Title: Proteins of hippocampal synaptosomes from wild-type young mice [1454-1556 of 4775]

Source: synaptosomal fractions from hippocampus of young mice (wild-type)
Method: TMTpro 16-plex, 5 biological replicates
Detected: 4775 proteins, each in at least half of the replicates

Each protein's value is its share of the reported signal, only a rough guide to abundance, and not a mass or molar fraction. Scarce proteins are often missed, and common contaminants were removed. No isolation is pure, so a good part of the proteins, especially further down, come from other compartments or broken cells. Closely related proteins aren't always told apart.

{"Rank": 1454, "Symbol": "Faf2", "Description": "FAS-associated factor 2", "Amount (ppm)": 140, "Known location": "cytoplasm and lipid droplet"}
{"Rank": 1455, "Symbol": "Sfpq", "Description": "Splicing factor, proline- and glutamine-rich", "Amount (ppm)": 140, "Known location": "nucleus and cytoplasm"}
{"Rank": 1456, "Symbol": "Nln", "Description": "Neurolysin, mitochondrial", "Amount (ppm)": 140, "Known location": "mitochondrion and cytoplasm"}
{"Rank": 1457, "Symbol": "Csnk2b", "Description": "Casein kinase II subunit beta", "Amount (ppm)": 140, "Known location": "nucleus"}
{"Rank": 1458, "Symbol": "Chchd6", "Description": "MICOS complex subunit Mic25", "Amount (ppm)": 140, "Known location": "mitochondrion"}
{"Rank": 1459, "Symbol": "Fermt2", "Description": "Fermitin family homolog 2", "Amount (ppm)": 140, "Known location": "cytoplasm and cell cortex"}
{"Rank": 1460, "Symbol": "Hmgcs1", "Description": "Hydroxymethylglutaryl-CoA synthase, cytoplasmic", "Amount (ppm)": 140, "Known location": "cytoplasm"}
{"Rank": 1461, "Symbol": "Sec62", "Description": "Translocation protein SEC62", "Amount (ppm)": 140, "Known location": "endoplasmic reticulum"}
{"Rank": 1462, "Symbol": "Anxa11", "Description": "Annexin A11", "Amount (ppm)": 140, "Known location": "cytoplasm and melanosome"}
{"Rank": 1463, "Symbol": "Nrbp2", "Description": "Nuclear receptor-binding protein 2", "Amount (ppm)": 140, "Known location": "cytoplasm"}
{"Rank": 1464, "Symbol": "Ptpre/Ptpra", "Description": "Receptor-type tyrosine-protein phosphatase epsilon", "Amount (ppm)": 140, "Known location": "cell membrane and cytoplasm"}
{"Rank": 1465, "Symbol": "Ncln", "Description": "BOS complex subunit NCLN", "Amount (ppm)": 140, "Known location": "endoplasmic reticulum"}
{"Rank": 1466, "Symbol": "Pnpla8", "Description": "Calcium-independent phospholipase A2-gamma", "Amount (ppm)": 140, "Known location": "endoplasmic reticulum and mitochondrion"}
{"Rank": 1467, "Symbol": "Bcr/Abr", "Description": "Breakpoint cluster region protein", "Amount (ppm)": 140, "Known location": "postsynaptic density and cell projection"}
{"Rank": 1468, "Symbol": "Cspg4", "Description": "Chondroitin sulfate proteoglycan 4", "Amount (ppm)": 140, "Known location": "cell membrane and apical cell membrane"}
{"Rank": 1469, "Symbol": "Ppp6r3", "Description": "Serine/threonine-protein phosphatase 6 regulatory subunit 3", "Amount (ppm)": 140, "Known location": "cytoplasm and nucleus"}
{"Rank": 1470, "Symbol": "Slc16a1", "Description": "Monocarboxylate transporter 1", "Amount (ppm)": 140, "Known location": "cell membrane and basolateral cell membrane"}
{"Rank": 1471, "Symbol": "Tenm3", "Description": "Teneurin-3", "Amount (ppm)": 140, "Known location": "cell membrane and cell projection"}
{"Rank": 1472, "Symbol": "Cdc37", "Description": "Hsp90 co-chaperone Cdc37", "Amount (ppm)": 140, "Known location": "cytoplasm"}
{"Rank": 1473, "Symbol": "Decr1", "Description": "2,4-dienoyl-CoA reductase [(3E)-enoyl-CoA-producing], mitochondrial", "Amount (ppm)": 140, "Known location": "mitochondrion"}
{"Rank": 1474, "Symbol": "Nebl", "Description": "LIM zinc-binding domain-containing Nebulette", "Amount (ppm)": 140, "Known location": "cytoplasm"}
{"Rank": 1475, "Symbol": "Usp15", "Description": "Ubiquitin carboxyl-terminal hydrolase 15", "Amount (ppm)": 140, "Known location": "cytoplasm and nucleus"}
{"Rank": 1476, "Symbol": "Rhot2", "Description": "Mitochondrial Rho GTPase 2", "Amount (ppm)": 140, "Known location": "mitochondrion"}
{"Rank": 1477, "Symbol": "Sort1", "Description": "Sortilin", "Amount (ppm)": 140, "Known location": "Golgi and endosome membrane"}
{"Rank": 1478, "Symbol": "Clic4", "Description": "Chloride intracellular channel protein 4", "Amount (ppm)": 140, "Known location": "cytoplasm and cytoskeleton"}
{"Rank": 1479, "Symbol": "Psma5", "Description": "Proteasome subunit alpha type-5", "Amount (ppm)": 140, "Known location": "cytoplasm and nucleus"}
{"Rank": 1480, "Symbol": "Ap3b1/Ap3b2", "Description": "AP-3 complex subunit beta-1", "Amount (ppm)": 140, "Known location": "cytoplasmic vesicle and clathrin-coated vesicle membrane"}
{"Rank": 1481, "Symbol": "Gna12/Gna13/Gnaz/…", "Description": "Guanine nucleotide-binding protein subunit alpha-12", "Amount (ppm)": 140, "Known location": "cell membrane and lateral cell membrane"}
{"Rank": 1482, "Symbol": "Sec63", "Description": "Translocation protein SEC63 homolog", "Amount (ppm)": 140, "Known location": "endoplasmic reticulum"}
{"Rank": 1483, "Symbol": "Pde4d", "Description": "3',5'-cyclic-AMP phosphodiesterase 4D", "Amount (ppm)": 140, "Known location": "cytoplasm and membrane"}
{"Rank": 1484, "Symbol": "Rab23", "Description": "Ras-related protein Rab-23", "Amount (ppm)": 130, "Known location": "cell membrane and cytoplasm"}
{"Rank": 1485, "Symbol": "Fahd1", "Description": "Oxaloacetate tautomerase FAHD1, mitochondrial", "Amount (ppm)": 130, "Known location": "mitochondrion and cytoplasm"}
{"Rank": 1486, "Symbol": "Hectd3", "Description": "E3 ubiquitin-protein ligase HECTD3", "Amount (ppm)": 130, "Known location": "cytoplasm and perinuclear region"}
{"Rank": 1487, "Symbol": "Xpo1", "Description": "Exportin-1", "Amount (ppm)": 130, "Known location": "cytoplasm and nucleus"}
{"Rank": 1488, "Symbol": "Mat2a", "Description": "S-adenosylmethionine synthase isoform type-2", "Amount (ppm)": 130, "Known location": ""}
{"Rank": 1489, "Symbol": "Cryl1", "Description": "Lambda-crystallin homolog", "Amount (ppm)": 130, "Known location": "cytoplasm"}
{"Rank": 1490, "Symbol": "G3bp2", "Description": "Ras GTPase-activating protein-binding protein 2", "Amount (ppm)": 130, "Known location": "cytoplasm and stress granule"}
{"Rank": 1491, "Symbol": "Sar1a/Sar1b", "Description": "Small COPII coat GTPase SAR1A", "Amount (ppm)": 130, "Known location": "endoplasmic reticulum and Golgi"}
{"Rank": 1492, "Symbol": "Rras", "Description": "Ras-related protein R-Ras", "Amount (ppm)": 130, "Known location": "cell membrane"}
{"Rank": 1493, "Symbol": "Esd", "Description": "S-formylglutathione hydrolase", "Amount (ppm)": 130, "Known location": "cytoplasm and cytoplasmic vesicle"}
{"Rank": 1494, "Symbol": "Bmpr2", "Description": "Bone morphogenetic protein receptor type-2", "Amount (ppm)": 130, "Known location": "cell membrane"}
{"Rank": 1495, "Symbol": "Snta1", "Description": "Alpha-1-syntrophin", "Amount (ppm)": 130, "Known location": "cell membrane and sarcolemma"}
{"Rank": 1496, "Symbol": "Nrp1", "Description": "Neuropilin-1", "Amount (ppm)": 130, "Known location": "mitochondrion and cell membrane"}
{"Rank": 1497, "Symbol": "Cdh10", "Description": "Cadherin-10", "Amount (ppm)": 130, "Known location": "cell membrane"}
{"Rank": 1498, "Symbol": "Psmb6", "Description": "Proteasome subunit beta type-6", "Amount (ppm)": 130, "Known location": "cytoplasm and nucleus"}
{"Rank": 1499, "Symbol": "Emd", "Description": "Emerin", "Amount (ppm)": 130, "Known location": "nucleus"}
{"Rank": 1500, "Symbol": "Epha5/Epha6/Ephb2/…", "Description": "Ephrin type-A receptor 5", "Amount (ppm)": 130, "Known location": "cell membrane and cell projection"}
{"Rank": 1501, "Symbol": "Hnrnpa2b1/Hnrnpa1/Hnrnpa0/…", "Description": "Heterogeneous nuclear ribonucleoproteins A2/B1", "Amount (ppm)": 130, "Known location": "nucleus and nucleoplasm"}
{"Rank": 1502, "Symbol": "Sel1l", "Description": "Protein sel-1 homolog 1", "Amount (ppm)": 130, "Known location": "endoplasmic reticulum"}
{"Rank": 1503, "Symbol": "Hapln1", "Description": "Hyaluronan and proteoglycan link protein 1", "Amount (ppm)": 130, "Known location": "secreted and extracellular space"}
{"Rank": 1504, "Symbol": "Tnpo1/Tnpo2", "Description": "Transportin-1", "Amount (ppm)": 130, "Known location": "cytoplasm and nucleus"}
{"Rank": 1505, "Symbol": "Gas7", "Description": "Growth arrest-specific protein 7", "Amount (ppm)": 130, "Known location": "cytoplasm"}
{"Rank": 1506, "Symbol": "Gpx4", "Description": "Phospholipid hydroperoxide glutathione peroxidase GPX4", "Amount (ppm)": 130, "Known location": "mitochondrion and cytoplasm"}
{"Rank": 1507, "Symbol": "Ppp1ca", "Description": "Serine/threonine-protein phosphatase PP1-alpha catalytic subunit", "Amount (ppm)": 130, "Known location": "cytoplasm and nucleus"}
{"Rank": 1508, "Symbol": "Rps6", "Description": "Small ribosomal subunit protein eS6", "Amount (ppm)": 130, "Known location": "cytoplasm and nucleus"}
{"Rank": 1509, "Symbol": "Bag6", "Description": "Large proline-rich protein BAG6", "Amount (ppm)": 130, "Known location": "cytoplasm and cytosol"}
{"Rank": 1510, "Symbol": "Lars1", "Description": "Leucine--tRNA ligase, cytoplasmic", "Amount (ppm)": 130, "Known location": "cytoplasm"}
{"Rank": 1511, "Symbol": "Uqcr10", "Description": "Cytochrome b-c1 complex subunit 9", "Amount (ppm)": 130, "Known location": "mitochondrion"}
{"Rank": 1512, "Symbol": "Scamp3", "Description": "Secretory carrier-associated membrane protein 3", "Amount (ppm)": 130, "Known location": "membrane"}
{"Rank": 1513, "Symbol": "Nectin1", "Description": "Nectin-1", "Amount (ppm)": 130, "Known location": "cell membrane and cell junction"}
{"Rank": 1514, "Symbol": "G6pdx", "Description": "Glucose-6-phosphate 1-dehydrogenase X", "Amount (ppm)": 130, "Known location": "cytoplasm and cytosol"}
{"Rank": 1515, "Symbol": "Itm2c", "Description": "Integral membrane protein 2C", "Amount (ppm)": 130, "Known location": "lysosome and cell membrane"}
{"Rank": 1516, "Symbol": "Csnk2a2", "Description": "Casein kinase II subunit alpha'", "Amount (ppm)": 130, "Known location": "nucleus and cytoplasm"}
{"Rank": 1517, "Symbol": "Prrt3", "Description": "Proline-rich transmembrane protein 3", "Amount (ppm)": 130, "Known location": "membrane"}
{"Rank": 1518, "Symbol": "Fam171b", "Description": "Protein FAM171B", "Amount (ppm)": 130, "Known location": "cytoplasmic granule and membrane"}
{"Rank": 1519, "Symbol": "Slc39a10", "Description": "Zinc transporter ZIP10", "Amount (ppm)": 130, "Known location": "cell membrane and apical cell membrane"}
{"Rank": 1520, "Symbol": "Srp68", "Description": "Signal recognition particle subunit SRP68", "Amount (ppm)": 130, "Known location": "cytoplasm and nucleus"}
{"Rank": 1521, "Symbol": "Bltp1", "Description": "Bridge-like lipid transfer protein family member 1", "Amount (ppm)": 130, "Known location": "cell membrane and endoplasmic reticulum"}
{"Rank": 1522, "Symbol": "Ndufa6", "Description": "NADH dehydrogenase [ubiquinone] 1 alpha subcomplex subunit 6", "Amount (ppm)": 130, "Known location": "mitochondrion"}
{"Rank": 1523, "Symbol": "Tom1", "Description": "Target of Myb1 membrane trafficking protein", "Amount (ppm)": 130, "Known location": "cytoplasm and endosome membrane"}
{"Rank": 1524, "Symbol": "Rab5a", "Description": "Ras-related protein Rab-5A", "Amount (ppm)": 130, "Known location": "cell membrane and early endosome membrane"}
{"Rank": 1525, "Symbol": "Mrpl1", "Description": "Large ribosomal subunit protein uL1m", "Amount (ppm)": 130, "Known location": "mitochondrion"}
{"Rank": 1526, "Symbol": "Ppp2r5a", "Description": "Serine/threonine-protein phosphatase 2A 56 kDa regulatory subunit alpha isoform", "Amount (ppm)": 130, "Known location": "cytoplasm and nucleus"}
{"Rank": 1527, "Symbol": "Trappc9", "Description": "Trafficking protein particle complex subunit 9", "Amount (ppm)": 130, "Known location": "Golgi and endoplasmic reticulum"}
{"Rank": 1528, "Symbol": "Aldh3a2", "Description": "Aldehyde dehydrogenase family 3 member A2", "Amount (ppm)": 130, "Known location": "membrane and microsome membrane"}
{"Rank": 1529, "Symbol": "Flii", "Description": "Protein flightless-1 homolog", "Amount (ppm)": 130, "Known location": "nucleus and cytoplasm"}
{"Rank": 1530, "Symbol": "Cfl2/Cfl1", "Description": "Cofilin-2", "Amount (ppm)": 130, "Known location": "nucleus and cytoplasm"}
{"Rank": 1531, "Symbol": "Lars2", "Description": "Probable leucine--tRNA ligase, mitochondrial", "Amount (ppm)": 130, "Known location": "mitochondrion"}
{"Rank": 1532, "Symbol": "Hook3", "Description": "Protein Hook homolog 3", "Amount (ppm)": 130, "Known location": "cytoplasm and cytoskeleton"}
{"Rank": 1533, "Symbol": "Prodh", "Description": "Proline dehydrogenase 1, mitochondrial", "Amount (ppm)": 130, "Known location": "mitochondrion"}
{"Rank": 1534, "Symbol": "Atcay", "Description": "Caytaxin", "Amount (ppm)": 130, "Known location": "cell projection and axon"}
{"Rank": 1535, "Symbol": "Kcna4", "Description": "Potassium voltage-gated channel subfamily A member 4", "Amount (ppm)": 130, "Known location": "cell membrane and cell projection"}
{"Rank": 1536, "Symbol": "Hspa12b/Hspa12a", "Description": "Heat shock 70 kDa protein 12B", "Amount (ppm)": 130, "Known location": ""}
{"Rank": 1537, "Symbol": "Dync1li2", "Description": "Cytoplasmic dynein 1 light intermediate chain 2", "Amount (ppm)": 130, "Known location": "cytoplasm and cytoskeleton"}
{"Rank": 1538, "Symbol": "Apoa1", "Description": "Apolipoprotein A-I", "Amount (ppm)": 130, "Known location": "secreted"}
{"Rank": 1539, "Symbol": "Necab2/Necab1", "Description": "N-terminal EF-hand calcium-binding protein 2", "Amount (ppm)": 130, "Known location": "cytoplasm and cell projection"}
{"Rank": 1540, "Symbol": "Rpl14", "Description": "Large ribosomal subunit protein eL14", "Amount (ppm)": 130, "Known location": "cytoplasm"}
{"Rank": 1541, "Symbol": "Rheb", "Description": "GTP-binding protein Rheb", "Amount (ppm)": 130, "Known location": "endomembrane system and lysosome"}
{"Rank": 1542, "Symbol": "Tbl2", "Description": "Transducin beta-like protein 2", "Amount (ppm)": 130, "Known location": ""}
{"Rank": 1543, "Symbol": "Nwd2", "Description": "NACHT and WD repeat domain-containing protein 2", "Amount (ppm)": 130, "Known location": ""}
{"Rank": 1544, "Symbol": "Arpc3", "Description": "Actin-related protein 2/3 complex subunit 3", "Amount (ppm)": 130, "Known location": "cytoplasm and cytoskeleton"}
{"Rank": 1545, "Symbol": "Mpc1", "Description": "Mitochondrial pyruvate carrier 1", "Amount (ppm)": 130, "Known location": "mitochondrion"}
{"Rank": 1546, "Symbol": "Eif4h", "Description": "Eukaryotic translation initiation factor 4H", "Amount (ppm)": 130, "Known location": "cytoplasm and perinuclear region"}
{"Rank": 1547, "Symbol": "Adrm1", "Description": "Proteasomal ubiquitin receptor ADRM1", "Amount (ppm)": 130, "Known location": "cytoplasm and nucleus"}
{"Rank": 1548, "Symbol": "Pdxk", "Description": "Pyridoxal kinase", "Amount (ppm)": 130, "Known location": "cytoplasm and cytosol"}
{"Rank": 1549, "Symbol": "Rgs6/Rgs7", "Description": "Regulator of G-protein signaling 6", "Amount (ppm)": 130, "Known location": "cytoplasm and cytosol"}
{"Rank": 1550, "Symbol": "Hdhd2", "Description": "Haloacid dehalogenase-like hydrolase domain-containing protein 2", "Amount (ppm)": 130, "Known location": ""}
{"Rank": 1551, "Symbol": "Vps51", "Description": "Vacuolar protein sorting-associated protein 51 homolog", "Amount (ppm)": 130, "Known location": "Golgi and recycling endosome"}
{"Rank": 1552, "Symbol": "Pitpnb", "Description": "Phosphatidylinositol transfer protein beta isoform", "Amount (ppm)": 130, "Known location": "Golgi and endoplasmic reticulum"}
{"Rank": 1553, "Symbol": "Enah", "Description": "Protein enabled homolog", "Amount (ppm)": 130, "Known location": "cytoplasm and cytoskeleton"}
{"Rank": 1554, "Symbol": "Wdr13", "Description": "WD repeat-containing protein 13", "Amount (ppm)": 130, "Known location": "nucleus"}
{"Rank": 1555, "Symbol": "Clpp", "Description": "ATP-dependent Clp protease proteolytic subunit, mitochondrial", "Amount (ppm)": 130, "Known location": "mitochondrion"}
{"Rank": 1556, "Symbol": "Pcbp1", "Description": "Poly(rC)-binding protein 1", "Amount (ppm)": 130, "Known location": "nucleus and cytoplasm"}